# Golga3 Golgin subfamily A member 3, Mus musculus

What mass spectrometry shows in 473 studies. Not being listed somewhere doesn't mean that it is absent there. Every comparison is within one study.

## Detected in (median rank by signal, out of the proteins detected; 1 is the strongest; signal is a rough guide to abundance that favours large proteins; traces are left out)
• lung fibroblasts: rank 220 of 7100 (1 study)
• ML-1 cells: rank 400 of 7000 (1 study)
• diaphragm: rank 490 of 6100 (1 study)
• spermatocytes: rank 540 of 7000 (1 study)
• Hepa 1-6 cells: rank 590 of 7800 (1 study)
• MH22a cells: rank 680 of 6300 (1 study)
• Th17 cells: rank 730 of 6000 (1 study)
• sublingual gland: rank 660 of 3900 (1 study)
• embryo head: rank 920 of 7400 (1 study)
• cortical neurons (Mus musculus with West Nile virus): rank 770 of 4800 (1 study)
• B16-F10 cells: rank 1100 of 7400 (1 study)
• Th2 cells: rank 1200 of 7200 (2 studies, 990 to 1300)
• colon epithelium (Mus musculus with Citrobacter rodentium): rank 1100 of 6300 (1 study)
• spermatogonia: rank 1100 of 5900 (2 studies)
• 3T3-L1 adipocytes: rank 800 of 3000 (1 study)
• round spermatids: rank 1100 of 6100 (2 studies, 450 to 1800)
• liver sinusoidal endothelial cells: rank 1200 of 6500 (1 study)
• naive CD4+ T cells: rank 950 of 4200 (2 studies, 900 to 1000)
• colon epithelial cells: rank 1100 of 5800 (4 studies, 550 to 1800)
• cortical GFP-negative cells: rank 930 of 3900 (2 studies, 380 to 1500)
• submandibular gland: rank 940 of 3900 (1 study)
• pericytes: rank 1100 of 5000 (1 study)
• E0771 cells: rank 1200 of 6000 (1 study)
• liver endothelial cells: rank 1100 of 4100 (1 study)
• thalamus: rank 1600 of 8800 (1 study)
• KP-1 cells: rank 1000 of 3600 (1 study)
• podocytes: rank 1300 of 5500 (2 studies, 1200 to 1300)
• MutuDC cells: rank 1400 of 6400 (1 study)
• large intestine: rank 1500 of 7300 (1 study)
• fibroblasts: rank 1400 of 6400 (2 studies, 680 to 2100)
• forebrain: rank 1500 of 7600 (1 study)
• glomeruli: rank 1700 of 9700 (1 study)
• heart left ventricle: rank 1200 of 4700 (2 studies, 980 to 1400)
• hepatocytes: rank 1400 of 6600 (3 studies, 1200 to 3700)
• aortic arch: rank 740 of 1700 (1 study)
• peritoneal mast cells: rank 1200 of 4700 (1 study)
• blood progenitor cells: rank 1700 of 8300 (1 study)
• kidney medullary cells: rank 1200 of 4200 (1 study)
• B cells: rank 1500 of 6800 (2 studies, 870 to 2200)
• cerebral cortex: rank 1400 of 5600 (10 studies, middle half 1200 to 1800)
• lymph node T cells: rank 1600 of 7000 (1 study)
• bEnd.3 cells: rank 1400 of 5300 (2 studies, 1300 to 1500)
• tenocytes: rank 1500 of 6200 (1 study)
• posterior presomitic mesoderm: rank 1700 of 7400 (1 study)
• skin fibroblasts: rank 1500 of 5400 (1 study)
• testis: rank 1500 of 5500 (8 studies, middle half 980 to 2400)
• MIN6 cells: rank 1600 of 5600 (2 studies, 940 to 2200)
• anterior presomitic mesoderm: rank 1800 of 7500 (1 study)
• tendon: rank 1000 of 2300 (1 study)
• NCU10K cells: rank 1300 of 3600 (1 study)
• lung adenocarcinoma cells: rank 1700 of 5500 (1 study)
• activated CD4+ T cells: rank 1500 of 4600 (2 studies, 1500 to 1600)
• activated splenocytes: rank 1600 of 5000 (1 study)
• mini-oocytes: rank 1800 of 6000 (1 study)
• neuroblastoma tumor: rank 2000 of 8200 (2 studies, 680 to 3400)
• somites: rank 2000 of 7500 (1 study)
• distal colon: rank 1800 of 6000 (1 study)
• peritoneal exudate cells: rank 1600 of 4700 (1 study)
• dorsal root ganglion macrophages: rank 990 of 1900 (1 study)
• bone marrow-derived macrophages: rank 1900 of 6200 (8 studies, middle half 840 to 3100)
• cytotoxic T cells: rank 1900 of 6600 (5 studies, 1800 to 2600)
• pancreatic islets: rank 2000 of 7200 (4 studies, 680 to 2300)
• pancreas: rank 2000 of 7000 (3 studies, 120 to 2700)
• right ventricle: rank 1700 of 5100 (1 study)
• cortical cultures: rank 1600 of 4200 (1 study)
• glomerular endothelial cells: rank 1500 of 4000 (1 study)
• type II pneumocytes: rank 990 of 1600 (1 study)
• Hoxb8-derived macrophages: rank 1800 of 5100 (2 studies, 710 to 2900)
• proximal colon: rank 1900 of 5900 (1 study)
• preosteoclasts: rank 1900 of 5600 (1 study)
• mesangial cells: rank 1500 of 3500 (1 study)
• intestinal epithelial cells: rank 2200 of 7300 (1 study)
• LM3 cells: rank 1900 of 5800 (1 study)
• natural killer cells: rank 1700 of 4600 (1 study)
• NIH-3T3 cells: rank 1900 of 5300 (6 studies, 1100 to 2400)
• spleen: rank 2100 of 6600 (11 studies, middle half 1700 to 3200)
• spinal cord: rank 1900 of 5300 (2 studies, 1200 to 2500)
• neural stem cells: rank 2100 of 6500 (2 studies, 2100 to 2200)
• activated B cells: rank 2300 of 7800 (2 studies, 1800 to 2800)
• brain: rank 2000 of 6000 (27 studies, middle half 1300 to 2900)
• spleen B cells: rank 2000 of 5900 (2 studies, 2000 to 2100)
• stomach: rank 2300 of 7700 (3 studies, 2300 to 4200)
• embryonic fibroblasts: rank 2200 of 6400 (21 studies, middle half 1200 to 2700)
• astrocytes: rank 2300 of 6800 (2 studies, 1300 to 3200)
• cardiomyocytes: rank 2100 of 5800 (2 studies, 820 to 3300)
• Ba/F3 cells: rank 2000 of 5300 (2 studies, 1700 to 2300)
• mIMCD-3 cells: rank 2000 of 5100 (2 studies, 1700 to 2200)
• calvarial osteoblasts: rank 1900 of 4800 (1 study)
• KPK cells: rank 1700 of 3700 (1 study)
• gonadal adipose tissue: rank 2300 of 6400 (1 study)
• dorsal root ganglion: rank 2500 of 7900 (3 studies, 470 to 3300)
• cortical cultures (Mus musculus with Human alphaherpesvirus 1): rank 1800 of 4100 (1 study)
• visceral adipose tissue: rank 2300 of 6300 (2 studies)
• prefrontal cortex: rank 2200 of 5600 (4 studies, 1900 to 2500)
• bone marrow neutrophils: rank 1900 of 4200 (1 study)
• kidney glomerulus: rank 2800 of 8800 (1 study)
• CD8+ T cells: rank 2400 of 6700 (11 studies, middle half 1800 to 3300)
• left atrium: rank 2200 of 5300 (2 studies, 1100 to 3200)
• NSC-34 cells: rank 2400 of 6300 (1 study)
• Neuro-2a cells: rank 2500 of 6900 (3 studies, 500 to 3100)
• induced regulatory T cells: rank 1800 of 3800 (1 study)
• skeletal muscle: rank 1800 of 3700 (6 studies, 620 to 3000)
• thoracic aorta: rank 2700 of 7900 (1 study)
• lung neutrophils: rank 1900 of 4000 (2 studies, 1400 to 2500)
• colon: rank 2000 of 4100 (8 studies, middle half 1800 to 2300)
• brown adipose tissue: rank 2300 of 5300 (4 studies, 1100 to 3400)
• subcutaneous adipose tissue: rank 2500 of 6200 (2 studies, 2400 to 2500)
• small intestine: rank 2400 of 6000 (2 studies, 1700 to 3100)
• liver: rank 2300 of 5300 (54 studies, middle half 1600 to 3400)
• cortical thymic epithelial cells: rank 1700 of 2900 (1 study)
• bone marrow: rank 2700 of 7600 (2 studies, 2300 to 3200)
• AML cells: rank 2400 of 5600 (1 study)
• blood basophils: rank 1900 of 3700 (1 study)
• lung: rank 2400 of 5800 (17 studies, middle half 1800 to 3300)
• cultured hippocampal neurons: rank 2100 of 4400 (1 study)
• spleen T cells: rank 1800 of 3300 (1 study)
• right atrium: rank 2400 of 5500 (2 studies, 1200 to 3500)
• CD4+ T cells: rank 2800 of 7100 (7 studies, 1100 to 4000)
• immortalized bone marrow-derived macrophages: rank 2300 of 4800 (4 studies, 1000 to 4400)
• GT1-7 cells: rank 2000 of 3700 (1 study)
• left ventricle: rank 2400 of 5100 (2 studies, 1500 to 3200)
• hippocampus: rank 2300 of 4800 (19 studies, middle half 2000 to 2600)
• gonadal white adipocytes: rank 2900 of 7600 (1 study)
• ileum: rank 2600 of 6100 (1 study)
• aorta: rank 2300 of 4600 (2 studies)
• intestine: rank 3000 of 7800 (2 studies, 2800 to 3300)
• primary myoblasts: rank 2400 of 5000 (2 studies, 2200 to 2700)
• cortical astrocytes: rank 2800 of 6500 (1 study)
• heart: rank 2300 of 4600 (15 studies, middle half 1700 to 3000)
• striatum: rank 2600 of 5800 (6 studies, 860 to 4500)
• iKras PDAC cells: rank 2500 of 5100 (1 study)
• primary neurons: rank 3300 of 9200 (1 study)
• midbrain: rank 2500 of 5100 (1 study)
• B16 cells: rank 2600 of 5600 (1 study)
• naive CD8+ T cells: rank 2400 of 4700 (2 studies, 1800 to 3000)
• granulosa cells: rank 2000 of 3200 (1 study)
• peritoneal macrophages: rank 2900 of 6800 (1 study)
• Paneth cells (Mus musculus with Salmonella enterica): rank 2400 of 4600 (1 study)
• glomerulus: rank 2600 of 5300 (2 studies, 2400 to 2800)
• preCFU-E bone marrow progenitors: rank 2400 of 4400 (1 study)
• cerebellum: rank 2600 of 5500 (7 studies, 1600 to 4700)
• cultured microglia: rank 3000 of 7000 (1 study)
• immortalized macrophages: rank 2100 of 3400 (2 studies, 1300 to 2900)
• spinal cord stem cell cultures: rank 2500 of 4900 (1 study)
• Pfa1 cells: rank 2300 of 4100 (1 study)
• C2C12 myotubes: rank 2200 of 3600 (3 studies, 1500 to 2400)
• neocortex: rank 2600 of 5100 (1 study)
• cortical neurons: rank 2700 of 5800 (6 studies, 500 to 4200)
• muscle stem cells: rank 2800 of 5900 (2 studies, 2700 to 2800)
• RAW264.7 cells (Mus musculus with Streptococcus suis): rank 1900 of 2800 (1 study)
• frontal cortex: rank 2700 of 5400 (2 studies, 2600 to 2700)
• mast cells: rank 3000 of 6600 (1 study)
• muscle-tendon junction: rank 2100 of 3400 (1 study)
• spinal cord macrophages: rank 3400 of 8400 (1 study)
• jejunum: rank 3200 of 7600 (2 studies, 2700 to 3700)
• RAW264.7 cells: rank 2600 of 5100 (4 studies, 1300 to 3600)
• preMegE bone marrow progenitors: rank 2400 of 4200 (1 study)
• embryonic stem cells: rank 2700 of 5300 (18 studies, middle half 2300 to 3000)
• forebrain excitatory neurons: rank 2500 of 4700 (1 study)
• N9 microglia: rank 3000 of 6300 (1 study)
• soleus muscle: rank 2600 of 5000 (3 studies, 2600 to 2900)
• microglia: rank 3100 of 7000 (5 studies, 2900 to 5100)
• brain endothelial cells: rank 2800 of 5500 (3 studies, 1500 to 5000)
• mixed forebrain culture: rank 2200 of 3300 (1 study)
• full-grown oocytes: rank 2500 of 4200 (1 study)
• hippocampal CA pyramidal cell layer: rank 2300 of 3800 (1 study)
• muscle: rank 2300 of 3500 (1 study)
• quadriceps muscle: rank 2500 of 4200 (2 studies, 2100 to 2900)
• LLC cells: rank 2900 of 5500 (1 study)
• Paneth cells: rank 2600 of 4600 (1 study)
• sciatic nerve: rank 3200 of 6700 (4 studies, 1700 to 3800)
• pancreatic cancer cells: rank 3300 of 7100 (1 study)
• intestinal crypts: rank 2400 of 3800 (2 studies)
• head: rank 3000 of 5800 (1 study)
• spinal cord neural stem cells: rank 2900 of 5400 (1 study)
• macrophages: rank 2900 of 5500 (2 studies, 2400 to 3400)
• subcutaneous white adipose tissue: rank 3300 of 7100 (2 studies, 2200 to 4400)
• retina: rank 3200 of 6500 (4 studies, 1100 to 4400)
• BV-2 cells: rank 3300 of 7100 (2 studies, 2700 to 4000)
• T cells: rank 3300 of 6800 (2 studies, 2800 to 3800)
• lung tumor: rank 3000 of 5500 (1 study)
• bone marrow pro/pre-B cells: rank 2600 of 4200 (1 study)
• bone marrow inflammatory monocytes: rank 3300 of 6700 (1 study)
• kidney: rank 3100 of 5800 (14 studies, middle half 2300 to 3300)
• embryo: rank 3100 of 5700 (1 study)
• C2C12 cells: rank 3200 of 6100 (2 studies, 2900 to 3400)
• sperm: rank 2700 of 4600 (2 studies, 2700 to 2800)
• ovary: rank 3400 of 6900 (2 studies, 3300 to 3500)
• hepatoma cells: rank 3800 of 8600 (1 study)
• hippocampal neurons: rank 3500 of 7300 (2 studies, 2800 to 4300)
• T-cell blasts: rank 2700 of 4100 (1 study)
• hematopoietic progenitor cells: rank 3400 of 6600 (1 study)
• alveolar macrophages: rank 2700 of 4000 (1 study)
• IMG microglial cells: rank 3800 of 7700 (2 studies, 3600 to 4000)
• small cell lung cancer cells: rank 3300 of 5700 (1 study)
• CGR8 cells: rank 3500 of 6000 (1 study)
• blood myeloid cells: rank 3500 of 6000 (1 study)
• gastruloids: rank 3200 of 5000 (1 study)
• pancreatic epithelial cells: rank 3300 of 5400 (1 study)
• nucleus pulposus: rank 3000 of 4300 (1 study)
• dentate gyrus: rank 3100 of 4700 (1 study)
• cancer-associated fibroblasts: rank 3500 of 5500 (1 study)
• colon (Mus musculus with Citrobacter rodentium): rank 3300 of 4700 (1 study)
• femur: rank 3800 of 6200 (1 study)
• γδT17 cells: rank 3700 of 6100 (1 study)
• splenic red pulp macrophages: rank 3900 of 6400 (1 study)
• epididymal white adipose tissue: rank 3900 of 6200 (3 studies, 1800 to 4100)
• hypothalamus: rank 3900 of 6300 (5 studies, 1900 to 4800)
• BMA3.1A7 cells: rank 3700 of 5500 (1 study)
• embryonic cerebral cortex: rank 3900 of 6200 (2 studies, 3200 to 4600)
• forearm bone: rank 4100 of 6400 (1 study)
• pelvis: rank 4000 of 6100 (1 study)
• neural retina: rank 3700 of 5300 (1 study)
• thymus: rank 4500 of 7800 (3 studies, 2000 to 5100)
• mammary xenograft tumor (Homo sapiens with Mus musculus): rank 4800 of 8300 (1 study)
• pluripotent stem cells: rank 4400 of 7000 (1 study)
• cardiac outflow tract: rank 4200 of 6200 (1 study)

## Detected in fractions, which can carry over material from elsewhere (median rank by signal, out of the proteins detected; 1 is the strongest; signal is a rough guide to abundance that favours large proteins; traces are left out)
• liver, mitochondria: rank 420 of 2000 (1 study)
• prostate dorsolateral lobe, extracellular matrix: rank 340 of 1200 (1 study)
• heart, membranes: rank 940 of 4900 (1 study)
• cerebral cortex, synaptoneurosomes: rank 1300 of 8600 (1 study)
• tail tendon, soluble fraction: rank 760 of 2500 (1 study)
• MH-S cells, extracellular vesicles: rank 1000 of 4300 (1 study)
• heart left ventricle, soluble fraction: rank 1000 of 3800 (1 study)
• early differentiated embryonic stem cells, chromatin: rank 1200 of 4200 (1 study)
• hippocampus, cytosol: rank 2200 of 7800 (1 study)
• cerebral cortex, cytosol: rank 2300 of 8200 (1 study)
• cerebral cortex, synaptosomes: rank 2300 of 8100 (1 study)

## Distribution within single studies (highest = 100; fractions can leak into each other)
• heart 100, large intestine 98, liver 88, skeletal muscle 79, down to lung 45
• dorsal root ganglion 100, dorsal spinal cord 84, sciatic nerve 49, paw skin 31
• fractions of 4T1 cells: large extracellular vesicles 100, 2800 g pellet 94, blebbisomes 34, motile vesicles 30, down to small extracellular vesicles 27

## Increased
• PGN4.9 nanoadjuvant vs no nanoadjuvant, in IL-4-polarised macrophages, in bone marrow-derived macrophages from C57BL/6 mice differentiated in culture with M-CSF: 2.7× (n=3)
• Ant2 knockout vs wild type, in CD8 T cells from spleen of mice: quantified only in Ant2 knockout (n=5)
• Beng50 vs untreated, wild-type cells, in cultured mouse cells with wild-type ZNG1: 2.7× (n=4)
• 2iL to serum/LIF for 3 days vs 2iL, in mouse E14Tg2a embryonic stem cells: 2.1× (n=3)
• medium from Atg7 knockout adipocytes vs medium from wild type adipocytes, both on high-fat diet, in medium conditioned for 24 h by gonadal white adipose tissue adipocytes from high-fat-diet-fed mice: 1.8× (n=4)
• Barth syndrome model vs wild type, both given solvent, in heart tissue of mice: 4.3× (n=3)
• differentiated enterocyte-like state (Wnt inhibition with IWP-2) vs crypt-like state (Wnt stimulation with CHIR99021), in mini-gut organoids grown from mouse Lgr5+ intestinal stem cells in Matrigel: 1.8× (n=3)
• differentiated (Wnt inhibition, IWP-2) vs crypt-like (Wnt stimulation, CHIR99021), in mini-gut organoids grown in Matrigel from mouse Lgr5+ intestinal stem cells: 1.9× (n=3)
• Slc33a1 knockout with empty vector vs Slc33a1 cDNA add-back, in Slc33a1 knockout KPK mouse lung cancer cells: 1.4× (n=3)
• DEN-induced tumor vs saline-treated liver, in mitochondria isolated from liver of adult C3H/HeJ mice: 3× (n=8)
• DEN-induced tumor vs nontumor tissue of DEN-treated mice, in mitochondria isolated from liver of adult C3H/HeJ mice: 2.4× (n=9)
• hepatocyte Tsc1 knockout with RagA GTP vs wild type, in livers of adult female mice after 24 h fasting: 1.4× (n=4)
• C26 tumour-bearing cachexia vs PBS control, both vehicle-treated, in liver of adult male CD2F1 mice: 1.6× (n=4)
• Neisseria OMVs (50 µg/mL, 24 h) vs PBS, in mouse macrophages in culture: 1.8× (n=3)
• LPS (100 ng/ml, 24 h) vs untrained, in macrophages differentiated in culture from mouse Hoxb8 progenitors with M-CSF: 1.5× (n=4)
• poly(I:C) (10 µg/ml, 24 h) vs untrained, in macrophages differentiated in culture from mouse Hoxb8 progenitors with M-CSF: 1.6× (n=4)
• 4F mini-oocytes (day 21) vs in vivo fully grown oocytes, in oocyte-like cells (mini-oocytes) induced in culture from mouse embryonic stem cells vs fully grown oocytes collected from ovaries of mice: 2.7× (n=3)
• 8F mini-oocytes (day 21) vs in vivo fully grown oocytes, in oocyte-like cells (mini-oocytes) induced in culture from mouse embryonic stem cells vs fully grown oocytes collected from ovaries of mice: 2.4× (n=3)
• valinomycin vs vehicle, in mouse NIH-3T3 fibroblasts: quantified only in Valinomycin (n=3)
• ERK inhibitor (24 h) vs DMSO, in primary myoblasts isolated from mouse gastrocnemius muscle and expanded in culture: 1.7× (n=3)
• smooth muscle-specific LRP1 knockout vs wild type, in superior mesenteric artery of 14-week-old mice: quantified only in LRP1 knockout (n=4)

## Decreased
• anti-IgM (40 h) vs naive, in B cells purified from lymph nodes of adult C57BL/6 mice: 1.8× (n=3)
• anti-IgM + anti-CD40 (40 h) vs naive, in B cells purified from lymph nodes of adult C57BL/6 mice: 1.6× (n=3)
• wild-type C. rodentium-attached cells (6 dpi) vs uninfected, in EpCAM+ colonic epithelial cells sorted from distal colon of C57BL/6 mice: 1.6× (n=3)
• CRM12 C. rodentium-attached cells (6 dpi) vs uninfected, in EpCAM+ colonic epithelial cells sorted from distal colon of C57BL/6 mice: 1.5× (n=3)
• 48 h vs 0 h, in mouse embryonic stem cell-derived gastruloids: 1.7× (n=3)
• 72 h vs 0 h, in mouse embryonic stem cell-derived gastruloids: 1.7× (n=3)
• 96 h vs 0 h, in mouse embryonic stem cell-derived gastruloids: 2× (n=3)
• 120 h vs 0 h, in mouse embryonic stem cell-derived gastruloids: 1.9× (n=3)
• osmotic stress (sucrose 450 mosm/L, 24 h) vs control medium, both Bpgm knockdown, in mouse embryonic fibroblast (MEF) cells: 1.8× (n=5)
• Ndufs4 knockout vs non-targeting control, in allograft tumors of mouse melanoma cells grown in C57BL/6 mice: 1.4× (n=4)
• cycloheximide vs control, in mouse NIH/3T3 fibroblasts: 1.7× (n=4)
• postnatal day 15 vs day 10, in oocytes isolated from mouse ovaries: 3.2× (n=6)
• beta-cell Vps41 knockout vs floxed control, in pancreatic islets of female mice: 1.9× (n=3)

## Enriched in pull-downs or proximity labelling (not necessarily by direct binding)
• anti-MYT1L pull-down vs IgG control, in wild-type mice, in immunoprecipitates from brain hemispheres of newborn (P0) mice: quantified only in WT MYT1L IP (n=3)
• Homer1 turboID vs cytosolic turboID, in streptavidin pull-downs of biotinylated proteins from mouse cortical neurons: 2.8× (n=2)
• TBK1 pull-down vs GFP alone, in affinity pull-downs from cultured mouse cells: quantified only in TBK1 bait (n=8)
• Advillin-Cre TurboID vs Cre-negative control, both given biotin water, in streptavidin pull-downs from L3-L5 dorsal root ganglia of adult mice fed biotin water: quantified only in TurboID neurons (n=8)
• Homer1 intrabody-TurboID vs control TurboID, in biotinylated proteins captured from hippocampal CA1 pyramidal neurons of mice: 4.2× (n=4)
• Avi-PLEKHS1 pull-down vs untagged control pull-down, Pten wild type, in streptavidin pull-downs from prostate of mice: 2.7× (n=2)
• PSD-targeted TurboID vs no TurboID, in streptavidin pull-downs from somatosensory cortex of Tlx3-Cre mice (layer 5 IT neurons): quantified only in Tlx3 PSD (n=2)
• PSD-targeted TurboID vs no TurboID, in streptavidin pull-downs from somatosensory cortex of Sim1-Cre mice (layer 5 PT neurons): quantified only in Sim1 PSD (n=2)

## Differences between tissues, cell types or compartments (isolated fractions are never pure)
• MoVes vs large EVs, in extracellular vesicles from mouse 4T1 breast cancer cells: 3.8× lower (n=3)
• GFP-positive interneurons vs GFP-negative cells, both from sham mice, in Mus musculus: 1.8× higher (n=6)
• distal vs proximal colon epithelium, in Mus musculus: 3.9× lower (n=4)
• left atrium vs left ventricle, in heart tissue of mice: 1.5× higher (n=3)
• nucleus vs whole cell input, in mouse neural stem cells: 1.7× higher (n=4)
• right atrium vs right ventricle, in heart tissue of mice: 1.8× higher (n=3)

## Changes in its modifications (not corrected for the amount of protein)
• S1384 phosphorylation (P55937): JAK2 V617F vs wild-type JAK2, both untreated, in mouse Ba/F3 pro-B cells expressing JAK2: quantified only in V617F untreated (n=4)
• S1388 phosphorylation (P55937): JAK2 V617F vs wild-type JAK2, both untreated, in mouse Ba/F3 pro-B cells expressing JAK2: 2.2× higher (n=4)
• S1388 phosphorylation (P55937): EPO vs untreated, wild-type JAK2, in mouse Ba/F3 pro-B cells expressing JAK2: quantified only in WT untreated (n=4)
• S1479 phosphorylation (P55937): BCNU and auranofin (2 h) vs untreated, both without insulin, in 3T3-L1 adipocytes differentiated in culture from fibroblasts: 3.3× higher (n=4)
• S1479 phosphorylation (P55937): BCNU and auranofin (2 h) vs untreated, both stimulated with insulin, in 3T3-L1 adipocytes differentiated in culture from fibroblasts: 2.5× higher (n=4)
• S274 phosphorylation (P55937): human ULK1 re-expression vs vector control, both starved in HBSS, in ULK1/ULK2 double knockout mouse embryonic fibroblasts: 4.2× higher (n=5)
• S277 phosphorylation (P55937): dexamethasone vs untreated, both unstimulated, in mouse 3T3-L1 adipocytes differentiated in culture: 4.6× higher (n=4)
• S277 phosphorylation (P55937): antimycin A vs untreated, both unstimulated, in mouse 3T3-L1 adipocytes differentiated in culture: 12× higher (n=4)
• S279 phosphorylation (P55937): dexamethasone vs untreated, both insulin-stimulated, in mouse 3T3-L1 adipocytes differentiated in culture: 4.1× higher (n=4)
• S279 phosphorylation (P55937): antimycin A vs untreated, both insulin-stimulated, in mouse 3T3-L1 adipocytes differentiated in culture: 3.4× higher (n=4)
• S279 phosphorylation (P55937): dexamethasone vs untreated, both unstimulated, in mouse 3T3-L1 adipocytes differentiated in culture: 6.7× higher (n=4)
• S279 phosphorylation (P55937): antimycin A vs untreated, both unstimulated, in mouse 3T3-L1 adipocytes differentiated in culture: 8.3× higher (n=4)
• S381 phosphorylation (P55937): day 3 vs day 1 after plating, Erk1 R84H, in mouse NIH3T3 cell clones stably expressing human Erk1: 3.1× lower (n=3)
• S48 phosphorylation (P55937): human ULK1 re-expression vs vector control, both starved in HBSS, in ULK1/ULK2 double knockout mouse embryonic fibroblasts: 6.7× higher (n=5)
• S979 phosphorylation (P55937): antimycin A vs untreated, both insulin-stimulated, in mouse 3T3-L1 adipocytes differentiated in culture: 11× higher (n=4)
• S979 phosphorylation (P55937): 450 mOsm/l medium vs 350 mOsm/l control, both at 37 °C, in quiescent primary lung fibroblasts from mice, grown to confluence in culture: 1.6× lower (n=2)
• T278 phosphorylation (P55937): dexamethasone vs untreated, both insulin-stimulated, in mouse 3T3-L1 adipocytes differentiated in culture: 3.3× higher (n=4)
• T278 phosphorylation (P55937): dexamethasone vs untreated, both unstimulated, in mouse 3T3-L1 adipocytes differentiated in culture: 8.1× higher (n=4)